## Primary colorectal cancer versus normal colon: proteome of human FFPE tissue [1-265 of 530]

Primary colorectal adenocarcinomas were compared with normal colon from the same surgical patients. Both tissues came from formalin-fixed, paraffin-embedded archival blocks. Whole sections were analysed, so differences reflect changes in tumour cells as well as shifts in stroma, immune cells and muscle content.

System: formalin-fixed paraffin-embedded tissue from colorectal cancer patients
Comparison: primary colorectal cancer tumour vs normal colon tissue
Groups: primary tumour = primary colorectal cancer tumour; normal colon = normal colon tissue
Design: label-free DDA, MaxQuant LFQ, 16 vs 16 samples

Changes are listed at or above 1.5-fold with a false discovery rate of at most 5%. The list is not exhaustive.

Of 3155 proteins compared, 211 were higher and 319 lower in “primary tumour” than in “normal colon”.

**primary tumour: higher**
gene	protein_id	protein	factor	consistent_replicates
DPEP1	P16444	Dipeptidase 1	40×	2/2
OLFM4	Q6UX06	Olfactomedin-4	30×	9/10
CEACAM5	P06731	Cell adhesion molecule CEACAM5	13×	12/13
NNMT	P40261	Nicotinamide N-methyltransferase	8×	12/12
Q2TUW9	Q2TUW9	Lactotransferrin	7.3×	13/16
MPO	P05164	Myeloperoxidase	7×	11/13
RNF213	Q63HN8	E3 ubiquitin-protein ligase RNF213	6.4×	14/14
S100P	P25815	Protein S100-P	6.3×	6/6
OAS3	Q9Y6K5	2'-5'-oligoadenylate synthase 3	6×	6/6
FKBP10	Q96AY3	Peptidyl-prolyl cis-trans isomerase FKBP10	5.6×	10/11
HSPH1	Q92598	Heat shock protein 105 kDa	5.4×	13/13
IGFBP7	Q16270	Insulin-like growth factor-binding protein 7	5.3×	2/2
EFEMP1	Q12805	EGF-containing fibulin-like extracellular matrix protein 1	5.1×	12/12
AEBP1	Q8IUX7	Adipocyte enhancer-binding protein 1	4.3×	8/9
XPO5	Q9HAV4	Exportin-5	4.1×	9/9
ITGAM	P11215	Integrin alpha-M	4×	11/12
LMO7	Q8WWI1	LIM domain only protein 7	3.6×	4/4
IFITM1	A0A024R210		3.6×	2/2
CARS2	Q9HA77	Probable cysteine--tRNA ligase, mitochondrial	3.5×	10/10
P4HA1	P13674	Prolyl 4-hydroxylase subunit alpha-1	3.5×	3/3
LYZ	P61626	Lysozyme C	3.4×	12/16
PYCR1	P32322	Pyrroline-5-carboxylate reductase 1, mitochondrial	3.2×	10/10
STAU1	O95793	Double-stranded RNA-binding protein Staufen homolog 1	3×	10/10
COL12A1	Q99715	Collagen alpha-1(XII) chain	3×	13/16
IL4I1	Q96RQ9	L-amino-acid oxidase	2.9×	5/5
ABAT	P80404	4-aminobutyrate aminotransferase, mitochondrial	2.8×	12/12
ERO1A	Q96HE7	ERO1-like protein alpha	2.8×	13/14
MNDA	P41218	Myeloid cell nuclear differentiation antigen	2.8×	8/9
EPS8	Q12929	Epidermal growth factor receptor kinase substrate 8	2.8×	8/10
TCOF1	Q13428	Treacle protein	2.7×	2/2
MX1	P20591	Interferon-induced GTP-binding protein Mx1	2.7×	8/11
XRN2	Q9H0D6	5'-3' exoribonuclease 2	2.7×	14/14
PLOD1	Q02809	Procollagen-lysine,2-oxoglutarate 5-dioxygenase 1	2.6×	7/7
S100A9	P06702	Protein S100-A9	2.6×	13/16
IPO4	Q8TEX9	Importin-4	2.6×	10/11
NIP7	Q9Y221	60S ribosome subunit biogenesis protein NIP7 homolog	2.6×	5/5
S100A8	P05109	Protein S100-A8	2.6×	12/16
S100A11	P31949	Protein S100-A11	2.6×	15/16
FKBP9	O95302	Peptidyl-prolyl cis-trans isomerase FKBP9	2.6×	9/9
STAT1	P42224	Signal transducer and activator of transcription 1-alpha/beta	2.6×	16/16
EMG1	Q92979	Ribosomal RNA small subunit methyltransferase NEP1	2.6×	4/5
A8K6Q8	A8K6Q8	Transferrin receptor protein 1	2.5×	14/16
OCIAD2	Q56VL3	OCIA domain-containing protein 2	2.5×	13/13
PML	P29590	Protein PML	2.5×	14/14
RAD50	Q92878	DNA repair protein RAD50	2.5×	11/11
ITGB2	D3DSM0	Integrin beta	2.5×	9/11
MEP1A	Q16819	Meprin A subunit alpha	2.4×	6/6
NAMPT	P43490	Nicotinamide phosphoribosyltransferase	2.4×	15/16
FTL	P02792	Ferritin light chain	2.4×	15/16
KPNA2	P52292	Importin subunit alpha-1	2.4×	3/3
RCN3	Q96D15	Reticulocalbin-3	2.3×	4/4
TOP1	P11387	DNA topoisomerase 1	2.3×	12/12
VCAN	P13611	Versican core protein	2.3×	13/15
DDX21	Q9NR30	Nucleolar RNA helicase 2	2.3×	9/9
PLS3	P13797	Plastin-3	2.3×	15/16
SDCBP	O00560	Syntenin-1	2.3×	13/15
FBLN2	P98095	Fibulin-2	2.3×	11/12
CNN2	Q99439	Calponin-2	2.2×	13/14
LACTB2	Q53H82	Endoribonuclease LACTB2	2.2×	9/10
TYMP	P19971	Thymidine phosphorylase	2.2×	14/16
SLC25A22	Q9H936	Mitochondrial glutamate carrier 1	2.2×	6/6
SLC3A2	P08195	Amino acid transporter heavy chain SLC3A2	2.2×	15/15
LYPLA1	O75608	Acyl-protein thioesterase 1	2.2×	13/13
DDX27	Q96GQ7	Probable ATP-dependent RNA helicase DDX27	2.2×	5/5
PSMG1	O95456	Proteasome assembly chaperone 1	2.2×	6/6
THBS1	P07996	Thrombospondin-1	2.2×	13/16
TAP1	Q03518	Antigen peptide transporter 1	2.1×	10/11
ANXA3	P12429	Annexin A3	2.1×	14/16
GALNT4	Q8N4A0	Polypeptide N-acetylgalactosaminyltransferase 4	2.1×	8/11
RPL7L1	Q6DKI1	Ribosomal protein uL30-like	2.1×	3/3
UBLCP1	Q8WVY7	Ubiquitin-like domain-containing CTD phosphatase 1	2.1×	7/7
PYCR2	Q96C36	Pyrroline-5-carboxylate reductase 2	2.1×	4/5
PLOD3	O60568	Multifunctional procollagen lysine hydroxylase and glycosyltransferase LH3	2.1×	12/13
UCHL3	P15374	Ubiquitin carboxyl-terminal hydrolase isozyme L3	2.1×	15/16
HEL-S-95n	V9HW89	Sorbitol dehydrogenase	2.1×	15/16
SERPINH1	P50454	Serpin H1	2.1×	13/16
PES1	O00541	Pescadillo homolog	2×	7/7
OGFR	Q9NZT2	Opioid growth factor receptor	2×	5/5
NQO1	P15559	NAD(P)H dehydrogenase [quinone] 1	2×	11/13
DNAJC10	Q8IXB1	DnaJ homolog subfamily C member 10	2×	8/9
PMPCA	Q10713	Mitochondrial-processing peptidase subunit alpha	2×	14/15
PCID2	Q5JVF3	PCI domain-containing protein 2	2×	9/10
GMPS	P49915	GMP synthase [glutamine-hydrolyzing]	2×	15/15
MAP2K3	P46734	Dual specificity mitogen-activated protein kinase kinase 3	1.9×	11/13
POLR1C	O15160	DNA-directed RNA polymerases I and III subunit RPAC1	1.9×	9/9
YARS2	Q9Y2Z4	Tyrosine--tRNA ligase, mitochondrial	1.9×	9/9
PTBP3	O95758	Polypyrimidine tract-binding protein 3	1.9×	9/10
NAT10	Q9H0A0	RNA cytidine acetyltransferase	1.9×	8/9
FMR1	Q06787	Fragile X messenger ribonucleoprotein 1	1.9×	3/3
CAD	P27708	Multifunctional protein CAD	1.9×	15/15
RSL1D1	O76021	Ribosomal L1 domain-containing protein 1	1.9×	13/13
RPF2	Q9H7B2	Ribosome production factor 2 homolog	1.9×	7/7
TAP2	Q03519	Antigen peptide transporter 2	1.9×	14/14
BRIX1	Q8TDN6	Ribosome biogenesis protein BRX1 homolog	1.9×	12/12
ABHD12	Q8N2K0	Lysophosphatidylserine lipase ABHD12	1.9×	9/9
FERMT1	Q9BQL6	Fermitin family homolog 1	1.9×	8/9
NSUN2	Q08J23	RNA cytosine C(5)-methyltransferase NSUN2	1.9×	10/11
ICAM1	P05362	Intercellular adhesion molecule 1	1.9×	7/7
CYP2S1	Q96SQ9	Cytochrome P450 2S1	1.8×	8/10
TRAP1	Q12931	Heat shock protein 75 kDa, mitochondrial	1.8×	16/16
THEM6	Q8WUY1	Protein THEM6	1.8×	13/13
STING1	Q86WV6	Stimulator of interferon genes protein	1.8×	7/8
SHMT2	P34897	Serine hydroxymethyltransferase, mitochondrial	1.8×	14/14
HNRNPH2	P55795	Heterogeneous nuclear ribonucleoprotein H2	1.8×	12/13
YARS1	P54577	Tyrosine--tRNA ligase, cytoplasmic	1.8×	13/15
GGH	Q92820	Gamma-glutamyl hydrolase	1.8×	13/16
CUL4A	Q13619	Cullin-4A	1.8×	13/15
PLSCR1	O15162	Phospholipid scramblase 1	1.8×	6/8
MYO6	Q9UM54	Unconventional myosin-VI	1.8×	10/14
MMS19	Q96T76	MMS19 nucleotide excision repair protein homolog	1.8×	11/14
NDUFAF4	Q9P032	NADH dehydrogenase [ubiquinone] 1 alpha subcomplex assembly factor 4	1.8×	7/8
PSMB9	P28065	Proteasome subunit beta type-9	1.8×	7/9
TMEM70	Q9BUB7	Transmembrane protein 70, mitochondrial	1.8×	5/5
HSPE1	P61604	10 kDa heat shock protein, mitochondrial	1.8×	15/16
THOC2	Q8NI27	THO complex subunit 2	1.7×	6/7
DKC1	O60832	H/ACA ribonucleoprotein complex subunit DKC1	1.7×	11/12
PON2	Q15165	Serum paraoxonase/arylesterase 2	1.7×	11/12
TARS2	Q9BW92	Threonine--tRNA ligase, mitochondrial	1.7×	6/7
POFUT1	Q9H488	GDP-fucose protein O-fucosyltransferase 1	1.7×	13/14
CYBB	P04839	NADPH oxidase 2	1.7×	10/12
PPA1	Q15181	Inorganic pyrophosphatase	1.7×	14/16
H3C15	Q71DI3	Histone H3.2	1.7×	12/13
MBNL1	Q9NR56	Muscleblind-like protein 1	1.7×	6/7
MYBBP1A	Q9BQG0	Myb-binding protein 1A	1.7×	10/10
GTPBP4	Q9BZE4	GTP-binding protein 4	1.7×	11/12
VAV2	P52735	Guanine nucleotide exchange factor VAV2	1.7×	6/7
ABCE1	P61221	ATP-binding cassette sub-family E member 1	1.7×	13/16
PKP3	Q9Y446	Plakophilin-3	1.7×	11/13
STRBP	Q96SI9	Spermatid perinuclear RNA-binding protein	1.7×	6/6
ADRM1	Q16186	Proteasomal ubiquitin receptor ADRM1	1.7×	12/12

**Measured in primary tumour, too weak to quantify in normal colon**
gene_name	protein_id	protein_name	replicates_detected
CEACAM6	P40199	Cell adhesion molecule CEACAM6	14/16
LTBP2	Q14767	Latent-transforming growth factor beta-binding protein 2	13/16
THBS2	P35442	Thrombospondin-2	13/16
SPARC	P09486	SPARC	14/16

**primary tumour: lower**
gene	accession	description	factor	consistent_replicates
UGT2B17	O75795	UDP-glucuronosyltransferase 2B17	38×	7/7
CLCA1	A8K7I4	Calcium-activated chloride channel regulator 1	21×	14/14
SYNM	O15061	Synemin	14×	13/16
FCGBP	Q9Y6R7	IgGFc-binding protein	14×	14/16
PRPH	P41219	Peripherin	13×	15/15
CHGA	P10645	Chromogranin-A	12×	4/5
PGM5	Q15124	Phosphoglucomutase-like protein 5	9.5×	14/16
SYNPO2	Q9UMS6	Synaptopodin-2	8.9×	14/15
ADH1B	P00325	All-trans-retinol dehydrogenase [NAD(+)] ADH1B	8.8×	16/16
ITLN1	Q8WWA0	Intelectin-1	8×	11/13
ZG16	O60844	Zymogen granule membrane protein 16	7.4×	7/7
ACTBL2	Q562R1	Beta-actin-like protein 2	7.1×	3/3
TNXB	P22105	Tenascin-X	6.6×	11/13
CA2	P00918	Carbonic anhydrase 2	6.6×	16/16
SORBS2	O94875	Sorbin and SH3 domain-containing protein 2	6.6×	9/9
ADH1C	P00326	Alcohol dehydrogenase 1C	6.5×	12/12
CPA3	P15088	Mast cell carboxypeptidase A	6.3×	12/12
HMGCS2	P54868	Hydroxymethylglutaryl-CoA synthase, mitochondrial	6.2×	11/14
MUC2	A0A0G2JR65	Mucin 2, oligomeric mucus/gel-forming	5.9×	13/16
UGT2A3	Q6UWM9	UDP-glucuronosyltransferase 2A3	5.3×	3/3
FHL1	Q13642	Four and a half LIM domains protein 1	5.2×	16/16
CRYAB	P02511	Alpha-crystallin B chain	5.1×	14/15
CA1	P00915	Carbonic anhydrase 1	5×	16/16
TPSAB1/TPSB2	Q15661	Tryptase alpha/beta-1	4.9×	16/16
CMA1	P23946	Chymase	4.9×	11/11
S100B	P04271	Protein S100-B	4.8×	7/7
TNS1	Q9HBL0	Tensin-1	4.8×	13/16
LMOD1	P29536	Leiomodin-1	4.5×	14/16
HSD11B2	P80365	11-beta-hydroxysteroid dehydrogenase type 2	4.5×	14/14
FLNC	Q14315	Filamin-C	4.3×	14/16
OGN	P20774	Mimecan	4.3×	14/15
SLMAP	Q14BN4	Sarcolemmal membrane-associated protein	4.2×	12/14
HSD17B2	P37059	17-beta-hydroxysteroid dehydrogenase type 2	4.2×	5/6
FABP4	P15090	Fatty acid-binding protein, adipocyte	4.1×	7/7
PADI2	Q9Y2J8	Protein-arginine deiminase type-2	4.1×	13/14
FUCA1	P04066	Tissue alpha-L-fucosidase	4.1×	14/16
EML1	O00423	Echinoderm microtubule-associated protein-like 1	4×	5/5
AOC3	Q16853	Amine oxidase [copper-containing] 3	3.9×	16/16
ITGA7	Q13683	Integrin alpha-7	3.9×	6/7
SELENBP1	Q13228	Methanethiol oxidase	3.9×	16/16
ECI2	O75521	Enoyl-CoA delta isomerase 2	3.9×	12/12
CMBL	Q96DG6	Carboxymethylenebutenolidase homolog	3.8×	14/15
LAMA5	O15230	Laminin subunit alpha-5	3.6×	15/16
TRPM4	Q8TD43	Transient receptor potential cation channel subfamily M member 4	3.6×	9/10
PTGS1	P23219	Prostaglandin G/H synthase 1	3.6×	11/12
SORBS1	Q9BX66	Sorbin and SH3 domain-containing protein 1	3.5×	13/16
MTARC2	Q969Z3	Mitochondrial amidoxime reducing component 2	3.5×	14/14
CKB	P12277	Creatine kinase B-type	3.5×	14/16
DCN	P07585	Decorin	3.5×	14/16
ALDH1A1	P00352	Aldehyde dehydrogenase 1A1	3.5×	16/16
CAV1	Q03135	Caveolin-1	3.4×	16/16
MYH11	P35749	Myosin-11	3.4×	14/16
EHD2	Q9NZN4	EH domain-containing protein 2	3.4×	16/16
DHRS11	Q6UWP2	Dehydrogenase/reductase SDR family member 11	3.4×	10/11
GNAO1	P09471	Guanine nucleotide-binding protein G(o) subunit alpha	3.4×	7/7
LAMB2	P55268	Laminin subunit beta-2	3.3×	15/16
AKR1B10	O60218	Aldo-keto reductase family 1 member B10	3.3×	11/12
CA12	O43570	Carbonic anhydrase 12	3.3×	4/4
CAVIN1	Q6NZI2	Caveolae-associated protein 1	3.2×	15/16
KANK2	Q63ZY3	KN motif and ankyrin repeat domain-containing protein 2	3.2×	13/14
EPHX2	P34913	Bifunctional epoxide hydrolase 2	3.2×	16/16
HAAO	P46952	3-hydroxyanthranilate 3,4-dioxygenase	3.2×	7/7
CAVIN3	Q969G5	Caveolae-associated protein 3	3.2×	16/16
SPTB	P11277	Spectrin beta chain, erythrocytic	3.2×	9/11
MAOA	P21397	Amine oxidase [flavin-containing] A	3.1×	14/15
NDRG2	Q9UN36	Protein NDRG2	3.1×	12/12
PBLD	P30039	Phenazine biosynthesis-like domain-containing protein	3.1×	9/10
BAG3	O95817	BAG family molecular chaperone regulator 3	3.1×	6/6
F13A1	P00488	Coagulation factor XIII A chain	3×	15/16
ACTG2	P63267	Actin, gamma-enteric smooth muscle	2.9×	12/15
SULT1A1	P50225	Sulfotransferase 1A1	2.9×	9/10
AHCYL2	Q96HN2	Adenosylhomocysteinase 3	2.9×	6/6
MAOB	P27338	Amine oxidase [flavin-containing] B	2.9×	16/16
PCK1	P35558	Phosphoenolpyruvate carboxykinase, cytosolic [GTP]	2.9×	3/3
LGALS4	P56470	Galectin-4	2.9×	14/16
GSTM3	P21266	Glutathione S-transferase Mu 3	2.8×	14/15
ENTPD5	O75356	Nucleoside diphosphate phosphatase ENTPD5	2.8×	9/10
LAMA4	Q5D044	Laminin subunit alpha-4	2.8×	13/16
DES	P17661	Desmin	2.7×	13/16
BAG2	O95816	BAG family molecular chaperone regulator 2	2.7×	7/8
CAVIN2	O95810	Caveolae-associated protein 2	2.7×	8/8
TUBB2B	Q9BVA1	Tubulin beta-2B chain	2.7×	16/16
PLCD1	P51178	1-phosphatidylinositol 4,5-bisphosphate phosphodiesterase delta-1	2.7×	7/7
FABP1/PRDM10	P07148	Fatty acid-binding protein, liver	2.7×	11/15
ACADS	P16219	Short-chain specific acyl-CoA dehydrogenase, mitochondrial	2.6×	15/16
APOA4	P06727	Apolipoprotein A-IV	2.6×	13/16
PRKAR2B	P31323	cAMP-dependent protein kinase type II-beta regulatory subunit	2.6×	7/7
GSTM2	P28161	Glutathione S-transferase Mu 2	2.6×	11/11
SULT1B1	O43704	Sulfotransferase 1B1	2.6×	11/13
AOC1	P19801	Diamine oxidase [copper-containing]	2.6×	11/13
NID1	P14543	Nidogen-1	2.5×	12/16
PDCD4	Q53EL6	Programmed cell death protein 4	2.5×	14/16
MCAM	P43121	Cell surface glycoprotein MUC18	2.5×	15/16
NMES1	Q9C002	Normal mucosa of esophagus-specific gene 1 protein	2.5×	11/13
SLC26A3	P40879	Chloride anion exchanger	2.5×	4/4
PTGFRN	Q9P2B2	Prostaglandin F2 receptor negative regulator	2.5×	15/16
CAP2	P40123	Adenylyl cyclase-associated protein 2	2.4×	9/10
LAMC1	P11047	Laminin subunit gamma-1	2.4×	14/16
JCHAIN	P01591	Immunoglobulin J chain	2.4×	16/16
OLFML1	Q6UWY5	Olfactomedin-like protein 1	2.4×	8/9
ETFDH	Q16134	Electron transfer flavoprotein-ubiquinone oxidoreductase, mitochondrial	2.4×	12/15
TGFB1I1	O43294	Transforming growth factor beta-1-induced transcript 1 protein	2.4×	12/16
CRIP1	P50238	Cysteine-rich protein 1	2.4×	5/6
MYLK	Q15746	Myosin light chain kinase, smooth muscle	2.4×	14/16
TPM1	Q6ZN40	Tropomyosin 1	2.4×	12/16
SELENOM	Q8WWX9	Selenoprotein M	2.4×	4/4
MYO1C	O00159	Unconventional myosin-Ic	2.4×	16/16
ABCC3	O15438	ATP-binding cassette sub-family C member 3	2.4×	8/9
MYO1A	Q9UBC5	Unconventional myosin-Ia	2.4×	12/13
COL6A3	P12111	Collagen alpha-3(VI) chain	2.3×	13/16
ND5	A0A1L1ZEY8	NADH-ubiquinone oxidoreductase chain 5	2.3×	4/4
COL6A2	P12110	Collagen alpha-2(VI) chain	2.3×	14/16
ATP2B4	P23634	Plasma membrane calcium-transporting ATPase 4	2.3×	13/15
GSTM1	P09488	Glutathione S-transferase Mu 1	2.3×	5/5
COL6A1	P12109	Collagen alpha-1(VI) chain	2.3×	14/16
RBP4	P02753	Retinol-binding protein 4	2.2×	5/6
MYL1/MYL3	P05976	Myosin light chain 1/3, skeletal muscle isoform	2.2×	8/9
LUM	P51884	Lumican	2.2×	13/16
HSPA2	P54652	Heat shock-related 70 kDa protein 2	2.2×	15/16
GYG1	P46976	Glycogenin-1	2.2×	12/16
UGDH	O60701	UDP-glucose 6-dehydrogenase	2.2×	12/16
CD151	P48509	CD151 antigen	2.2×	6/7
ACSF2	Q96CM8	Medium-chain acyl-CoA ligase ACSF2, mitochondrial	2.2×	11/13
A2M	P01023	Alpha-2-macroglobulin	2.2×	13/16
GPA33	Q99795	Cell surface A33 antigen	2.2×	12/14
COL14A1	Q05707	Collagen alpha-1(XIV) chain	2.2×	12/16
ARSA	P15289	Arylsulfatase A	2.1×	10/11
PLD3	Q8IV08	5'-3' exonuclease PLD3	2.1×	12/14
EPHX1	P07099	Epoxide hydrolase 1	2.1×	15/16
APOB	P04114	Apolipoprotein B-100	2.1×	14/16
NDUFB4	O95168	NADH dehydrogenase [ubiquinone] 1 beta subcomplex subunit 4	2.1×	13/13

Proteins higher in tumours include the known colorectal cancer markers CEACAM5, CEACAM6, OLFM4 and DPEP1, stromal matrix proteins (SPARC, thrombospondin-2, collagen XII) and neutrophil proteins such as myeloperoxidase and lactotransferrin. Proteins lower in tumours include goblet-cell and differentiated-colonocyte proteins (MUC2, CLCA1, ZG16, carbonic anhydrases 1 and 2) and mast-cell proteases (tryptase, chymase, CPA3). Part of the loss of smooth-muscle, enteric neural and enteroendocrine proteins such as synaptopodin-2, peripherin and chromogranin A likely reflects the full-thickness normal wall rather than tumour-cell biology.